## Decellularized bovine ovarian cortex versus ovarian medulla matrix [1-189 of 378]

The ovary has an outer cortex containing the follicles and an inner medulla carrying the main blood vessels and nerves. Both regions from cattle ovaries were decellularized, and their remaining proteins were compared to see how the two matrices differ.

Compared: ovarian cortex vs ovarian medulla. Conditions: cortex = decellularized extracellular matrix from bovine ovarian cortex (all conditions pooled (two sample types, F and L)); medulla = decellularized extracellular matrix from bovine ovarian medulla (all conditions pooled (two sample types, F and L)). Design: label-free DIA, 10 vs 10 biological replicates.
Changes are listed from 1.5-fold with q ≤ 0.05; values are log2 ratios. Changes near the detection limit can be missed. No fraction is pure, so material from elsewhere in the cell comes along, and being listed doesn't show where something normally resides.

Of 2257 proteins tested, 174 were higher and 204 lower in “cortex” than in “medulla”.

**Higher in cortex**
  VCAN Versican core protein [P81282]; +2.9, 10/10 agree
  HAPLN3 HAPLN3 protein [A5PK97]; +2.1, 10/10 agree
  HAPLN1 Hyaluronan and proteoglycan link protein 1 [P55252]; +2.0, 10/10 agree
  NME3 Nucleoside diphosphate kinase [A5PK70]; +2.0, 7/7 agree
  BANF1 Barrier-to-autointegration factor [P61283]; +1.9, 10/10 agree
  ADAMTSL4 ADAMTS like 4 [F1MXR3]; +1.8, 10/10 agree
  RSBN1 Round spermatid basic protein 1 [E1BBV1]; +1.7, 5/5 agree
  TNC Tenascin C [A0A3Q1LLF1]; +1.7, 10/10 agree
  PLAC9 Placenta-specific protein 9 [Q2TBK3]; +1.7, 10/10 agree
  PFKL ATP-dependent 6-phosphofructokinase, liver type [A1A4J1]; +1.6, 8/8 agree
  PTK7 Protein tyrosine kinase 7 (inactive) [F1MWK8]; +1.6, 7/7 agree
  MFAP2 Microfibrillar-associated protein 2 [P27424]; +1.6, 10/10 agree
  RBP1 Retinol-binding protein 1 [P02694]; +1.6, 5/5 agree
  RAB28 Ras-related protein Rab-28 [Q3SWY9]; +1.5, 6/6 agree
  RPL18 Large ribosomal subunit protein eL18 [Q5E973]; +1.5, 6/6 agree
  COL4A4 Collagen alpha-4(IV) chain [Q29442]; +1.4, 10/10 agree
  TECR Very-long-chain enoyl-CoA reductase [Q3ZCD7]; +1.4, 4/4 agree
  RABL3 Rab-like protein 3 [Q32LJ6]; +1.4, 8/8 agree
  SEPTIN3 Neuronal-specific septin-3 [Q08DM7]; +1.4, 7/8 agree
  RAB3GAP1 Rab3 GTPase-activating protein catalytic subunit [A0A3Q1MFP2]; +1.4, 6/6 agree
  MACROH2A2 Core histone macro-H2A [Q1LZ92]; +1.4, 10/10 agree
  ERLIN2 Erlin-2 [Q1RMU4]; +1.4, 10/10 agree
  CA3 Carbonic anhydrase 3 [Q3SZX4]; +1.3, 5/5 agree
  TGFB2 Transforming growth factor beta-2 proprotein [P21214]; +1.3, 9/10 agree
  GPSM1 G protein signaling modulator 1 [A0A3Q1MKT3]; +1.3, 8/8 agree
  H2BC8 Histone H2B [A6QQ28]; +1.3, 6/6 agree
  ERP29 Endoplasmic reticulum resident protein 29 [P81623]; +1.2, 5/6 agree
  EMILIN3 Elastin microfibril interfacer 3 [F1N2E4]; +1.2, 10/10 agree
  COL4A3 Collagen alpha-3(IV) chain [Q28084]; +1.2, 9/10 agree
  TMOD3 Tropomodulin 3 [A0A3Q1LL62]; +1.2, 10/10 agree
  TOM1L1 Target of myb1 like 1 membrane trafficking protein [F1MY58]; +1.2, 6/6 agree
  SEPTIN10 Septin-10 [Q2KJB1]; +1.2, 10/10 agree
  SMARCA5 SWI/SNF related, matrix associated, actin dependent regulator of chromatin, subfamily a, member 5 [A0A3Q1M384]; +1.2, 4/4 agree
  ELP5 Elongator complex protein 5 [A0A3Q1LI00]; +1.2, 6/6 agree
  CHP1 Calcineurin B homologous protein 1 [Q3SYS6]; +1.2, 6/6 agree
  NUMA1 Nuclear mitotic apparatus protein 1 [F1N7I5]; +1.2, 10/10 agree
  CAD CAD protein [F1MVC0]; +1.2, 10/10 agree
  G3N0N8 Uncharacterized protein; +1.1, 6/6 agree
  BAZ1B Bromodomain adjacent to zinc finger domain 1B [E1B6X6]; +1.1, 4/4 agree
  RPS6KA3 Ribosomal protein S6 kinase [A0A3Q1LZ53]; +1.1, 6/6 agree
  TP53BP1 Tumor protein p53 binding protein 1 [E1BDS6]; +1.1, 6/6 agree
  KIF12 Protein AMBP [F1MMK9]; +1.1, 9/10 agree
  SPATA5 Spermatosis associated 5 [A0A3Q1LMS2]; +1.1, 6/6 agree
  NONO Non-POU domain containing octamer binding [Q2KJ42]; +1.1, 10/10 agree
  A0A3Q1MQK1 Uncharacterized protein; +1.1, 5/5 agree
  SRC Tyrosine-protein kinase [E1BIM8]; +1.0, 6/6 agree
  RPL13 Large ribosomal subunit protein eL13 [Q56JZ1]; +1.0, 5/6 agree
  DDX21 RNA helicase [A4FV23]; +1.0, 4/4 agree
  RAB33B RAB33B protein [A4FUD7]; +1.0, 6/6 agree
  TUFM Elongation factor Tu, mitochondrial [P49410]; +1.0, 10/10 agree
  FN1 Fibronectin [P07589]; +1.0, 8/10 agree
  EMILIN1 Elastin microfibril interfacer 1 [E1BLS8]; +1.0, 10/10 agree
  PDZD11 PDZ domain-containing protein 11 [Q32LE7]; +1.0, 7/7 agree
  TRIM2 Tripartite motif-containing protein 2 [A4IF63]; +1.0, 4/4 agree
  PYGL Glycogen phosphorylase, liver form [Q0VCM4]; +1.0, 8/8 agree
  CNOT2 CCR4-NOT transcription complex subunit 2 [E1BCE7]; +1.0, 5/5 agree
  ABCE1 ABCE1 protein [A4IFE6]; +1.0, 5/5 agree
  PHLDB1 Pleckstrin homology like domain family B member 1 [A0A3Q1MN58]; +1.0, 4/4 agree
  SSR1 Translocon-associated protein subunit alpha [A6QLP7]; +1.0, 4/4 agree
  UCK1 Uridine-cytidine kinase 1 [Q0P5A4]; +1.0, 7/7 agree
  ATP2B1 Calcium-transporting ATPase [A0A3Q1MDH1]; +1.0, 4/4 agree
  MRC2 Mannose receptor C type 2 [A0A3Q1M5H7]; +1.0, 4/4 agree
  EEFSEC EEFSEC protein [A3KN48]; +1.0, 4/4 agree
  AIFM1 Apoptosis inducing factor mitochondria associated 1 [E1BJA2]; +0.9, 7/7 agree
  GLO1 Lactoylglutathione lyase [A4FUZ1]; +0.9, 6/6 agree
  AKR1B1 Aldo-keto reductase family 1 member B1 [P16116]; +0.9, 4/4 agree
  DHFR Dihydrofolate reductase [P00376]; +0.9, 7/7 agree
  MXRA8 Matrix remodeling-associated protein 8 [Q148M6]; +0.9, 10/10 agree
  CMAS N-acylneuraminate cytidylyltransferase [Q3SZM5]; +0.9, 5/5 agree
  LAMA1 Laminin subunit alpha 1 [A0A3Q1LUC5]; +0.9, 10/10 agree
  WRNIP1 WRN helicase interacting protein 1 [A6QR70]; +0.9, 8/8 agree
  UCHL1 Ubiquitin carboxyl-terminal hydrolase isozyme L1 [P23356]; +0.9, 9/10 agree
  MYH10 Myosin-10 [Q27991]; +0.9, 10/10 agree
  FUS RNA-binding protein FUS [Q28009]; +0.9, 6/6 agree
  OBSL1 Obscurin like cytoskeletal adaptor 1 [A0A3Q1M6J4]; +0.9, 8/8 agree
  RABL2B RAB, member of RAS onco family like 2B [Q3SZT5]; +0.9, 6/6 agree
  RPL35A Large ribosomal subunit protein eL33 [Q56JY1]; +0.9, 8/9 agree
  CDH11 Cadherin 11 [A2VDQ6]; +0.9, 6/6 agree
  FSCN1 Fascin [Q3MHK9]; +0.9, 8/10 agree
  ITIH5 Inter-alpha-trypsin inhibitor heavy chain H5 [A2VE29]; +0.9, 10/10 agree
  CBR1 Carbonyl reductase [NADPH] 1 [Q3SZD7]; +0.9, 6/7 agree
  PLA2G1B Phospholipase A2 [P00593]; +0.9, 9/10 agree
  DCTPP1 dCTP pyrophosphatase 1 [Q32KY6]; +0.9, 9/10 agree
  SON SON DNA and RNA binding protein [F1MYN8]; +0.9, 10/10 agree
  NDUFA4 Cytochrome c oxidase subunit NDUFA4 [Q01321]; +0.9, 6/6 agree
  SMUG1 Single-strand selective monofunctional uracil DNA glycosylase [Q59I47]; +0.9, 6/6 agree
  SEPTIN2 Septin-2 [Q2NKY7]; +0.9, 9/10 agree
  RPL6 Large ribosomal subunit protein eL6 [Q58DQ3]; +0.9, 8/10 agree
  YAP1 Yes1 associated transcriptional regulator [F1MK73]; +0.9, 8/10 agree
  FASN Fatty acid synthase [Q71SP7]; +0.9, 8/8 agree
  DDX23 RNA helicase [A6QLB2]; +0.8, 5/5 agree
  CETN3 Centrin 3 [F1N547]; +0.8, 4/4 agree
  RPL5 Large ribosomal subunit protein uL18 [Q58DW5]; +0.8, 4/5 agree

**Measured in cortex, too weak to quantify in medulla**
  ZP4 Zona pellucida sperm-binding protein 4 [Q9BH11]; 9/10 replicates
  ZP3 Zona pellucida sperm-binding protein 3 [P48830]; 10/10 replicates

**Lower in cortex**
  TIMP3 Metalloproteinase inhibitor 3 [P79121]; -2.6, 2/2 agree
  PPM1L Protein phosphatase 1L [A5PJZ2]; -2.4, 2/2 agree
  CDH13 Cadherin-13 [Q3B7N0]; -2.3, 6/6 agree
  GPNMB Glycoprotein nmb [A0A3Q1LN69]; -2.1, 2/2 agree
  TFPI2 Tissue factor pathway inhibitor 2 [Q7YRQ8]; -2.1, 2/2 agree
  S100A12 Protein S100-A12 [P79105]; -2.0, 2/2 agree
  SMTN Smoothelin [A0A3Q1NGF0]; -2.0, 7/7 agree
  DES Desmin [O62654]; -1.8, 10/10 agree
  ADAMTSL5 ADAMTS like 5 [G3MXP8]; -1.8, 3/3 agree
  ITGA7 Integrin subunit alpha 7 [E1BGA0]; -1.8, 6/6 agree
  ITGA3 Integrin alpha-3 [F1MMS9]; -1.8, 4/4 agree
  PI15 Peptidase inhibitor 15 [G5E5M9]; -1.8, 7/7 agree
  CRIP1 Cysteine-rich protein 1 [Q56K04]; -1.7, 8/8 agree
  APOA1 Apolipoprotein A-I [P15497]; -1.7, 10/10 agree
  CNN1 Calponin-1 [Q2HJ38]; -1.7, 10/10 agree
  BGN Biglycan [P21809]; -1.7, 10/10 agree
  SVEP1 Sushi, von Willebrand factor type A, EGF and pentraxin domain containing 1 [F1MNH3]; -1.6, 5/6 agree
  A0A6B9SBJ3 Ig heavy chain variable region; -1.6, 3/3 agree
  MCAM Melanoma cell adhesion molecule [E1BHQ9]; -1.6, 6/6 agree
  ASPN Asporin [Q3ZBN5]; -1.6, 10/10 agree
  PAPLN Papilin, proteoglycan like sulfated glycoprotein [A0A3Q1LL32]; -1.6, 4/4 agree
  CSRP2 Cysteine and glycine-rich protein 2 [Q32LE9]; -1.6, 10/10 agree
  CAVIN3 Caveolae-associated protein 3 [A4FV37]; -1.6, 7/7 agree
  APOH Beta-2-glycoprotein 1 [P17690]; -1.6, 10/10 agree
  FDX1 Adrenodoxin, mitochondrial [P00257]; -1.5, 5/5 agree
  VWF von Willebrand factor [A0A3Q1LLU1]; -1.5, 6/6 agree
  FST Follistatin [P50291]; -1.5, 3/3 agree
  A0A6B9SDY7 Ig lamda chain variable region; -1.5, 5/5 agree
  ACTN4 Alpha-actinin-4 [A5D7D1]; -1.5, 10/10 agree
  PRPH Peripherin [A6QQJ3]; -1.5, 10/10 agree
  FGL2 Fibroleukin [Q29RY7]; -1.5, 5/5 agree
  GC Vitamin D-binding protein [Q3MHN5]; -1.5, 10/10 agree
  A0A6B9SBI8 Ig heavy chain variable region; -1.5, 4/4 agree
  S100A4 Protein S100-A4 [P35466]; -1.4, 10/10 agree
  A0A3Q1LPG0 Ig-like domain-containing protein; -1.4, 10/10 agree
  COCH Cochlin [Q5EA64]; -1.4, 6/6 agree
  SPON1 Spondin-1 [Q9GLX9]; -1.4, 10/10 agree
  FBLN5 Fibulin-5 [Q5EA62]; -1.4, 10/10 agree
  G3N0V0 Uncharacterized protein; -1.3, 10/10 agree
  A0A6B9SED3 Ig lamda chain variable region; -1.3, 4/4 agree
  ADIPOQ Adiponectin [Q3Y5Z3]; -1.3, 5/5 agree
  LMOD1 LMOD1 protein [A4IFK3]; -1.3, 6/6 agree
  CRYM Ketimine reductase mu-crystallin [Q2KHX6]; -1.3, 4/4 agree
  ACTN1 Alpha-actinin-1 [Q3B7N2]; -1.3, 10/10 agree
  CIP29 Cytokine induced protein 29 kDa [Q2TBX1]; -1.3, 6/6 agree
  CKB Creatine kinase B-type [Q5EA61]; -1.3, 3/3 agree
  CORO1C Coronin [A2VDN8]; -1.3, 6/6 agree
  SYNM Synemin [E1BIS6]; -1.3, 10/10 agree
  HSP90AA1 Heat shock protein HSP 90-alpha [Q76LV2]; -1.3, 10/10 agree
  BCAM Basal cell adhesion molecule [Q9MZ08]; -1.3, 5/5 agree
  MMRN2 Multimerin 2 [E1BJW3]; -1.3, 7/7 agree
  MYLK Myosin light chain kinase, smooth muscle [Q28824]; -1.3, 10/10 agree
  VAT1L Vesicle amine transport 1 like [Q29RL6]; -1.3, 6/6 agree
  A0A6B9SEF7 Ig lamda chain variable region; -1.3, 5/5 agree
  SRSF1 Serine/arginine-rich splicing factor 1 [Q0VCY7]; -1.3, 10/10 agree
  CTSS Cathepsin S [P25326]; -1.3, 5/5 agree
  HOOK2 Hook microtubule tethering protein 2 [E1BI15]; -1.3, 5/5 agree
  NIBAN1 Niban apoptosis regulator 1 [F1N2F1]; -1.3, 7/7 agree
  TPM2 Tropomyosin beta chain [Q5KR48]; -1.2, 10/10 agree
  CAPG Macrophage-capping protein [Q865V6]; -1.2, 6/6 agree
  SCRN1 Secernin-1 [P83939]; -1.2, 4/4 agree
  TPP1 Tripeptidyl-peptidase 1 [Q0V8B6]; -1.2, 10/10 agree
  AOC3 Amine oxidase [copper-containing] 3 [Q9TTK6]; -1.2, 10/10 agree
  A0A3Q1LSF0 Ig-like domain-containing protein; -1.2, 10/10 agree
  SORBS2 Uncharacterized protein [A0A3Q1M7N6]; -1.2, 9/9 agree
  FAM180B Family with sequence similarity 180 member B [A0A3Q1M335]; -1.2, 9/9 agree
  PODN Podocan [E1BHH6]; -1.2, 6/6 agree
  A0A6B9SF33 Ig lamda chain variable region; -1.2, 5/6 agree
  NEFL Neurofilament light polypeptide [P02548]; -1.2, 5/6 agree
  APEH Acylamino-acid-releasing enzyme [P80227]; -1.2, 9/9 agree
  NAGK N-acetyl-D-glucosamine kinase [Q3SZM9]; -1.2, 4/4 agree
  TAGLN2 Transgelin-2 [Q5E9F5]; -1.1, 10/10 agree
  OSTF1 Osteoclast-stimulating factor 1 [Q8MJ50]; -1.1, 8/8 agree
  CPXM1 CPXM1 protein [A3KN30]; -1.1, 6/6 agree
  HSP90AB1 Heat shock protein HSP 90-beta [Q76LV1]; -1.1, 9/9 agree
  TPPP3 Tubulin polymerization-promoting protein family member 3 [Q3ZCC8]; -1.1, 4/4 agree
  CPB2 Carboxypeptidase B2 [Q2KIG3]; -1.1, 5/5 agree
  YWHAZ 14-3-3 protein zeta/delta [P63103]; -1.1, 10/10 agree
  IGK IGK protein [Q05B55]; -1.1, 10/10 agree
  CFB Complement factor B [P81187]; -1.1, 10/10 agree
  ADPRS ADP-ribosylhydrolase ARH3 [Q3SYV9]; -1.1, 8/8 agree
  VCP Transitional endoplasmic reticulum ATPase [Q3ZBT1]; -1.1, 10/10 agree
  C3 Complement C3 [Q2UVX4]; -1.1, 10/10 agree
  F10 Coagulation factor X [P00743]; -1.1, 5/6 agree
  CORO1A Coronin-1A [Q92176]; -1.1, 5/5 agree
  TUBB3 Tubulin beta-3 chain [Q2T9S0]; -1.1, 5/5 agree
  FHL1 Four and a half LIM domains 1 [G3MZ95]; -1.1, 10/10 agree
  A0A6B9SBS4 Ig lamda chain variable region; -1.1, 10/10 agree
  CALM Calmodulin [P62157]; -1.1, 10/10 agree
  CAVIN2 Caveolae associated protein 2 [F6PXE3]; -1.1, 9/9 agree
  IRGQ Immunity related GTPase Q [A0A3Q1MAH9]; -1.0, 4/4 agree
  HTRA1 Serine protease HTRA1 [F1N152]; -1.0, 5/5 agree
  LYPLA1 Acyl-protein thioesterase 1 [Q3MHR0]; -1.0, 4/4 agree
  SHFL Shiftless antiviral inhibitor of ribosomal frameshifting protein homolog [Q32L09]; -1.0, 4/4 agree

Cortex matrix is richer in the hyaluronan-binding proteoglycan versican and its link proteins HAPLN1 and HAPLN3, and in tenascin C. The zona pellucida proteins ZP3 and ZP4 were detected only in cortex, consistent with oocytes in cortical follicles. Medulla matrix carries more vascular proteins (von Willebrand factor, multimerin-2, MCAM) and smooth-muscle proteins (desmin, calponin-1, smoothelin).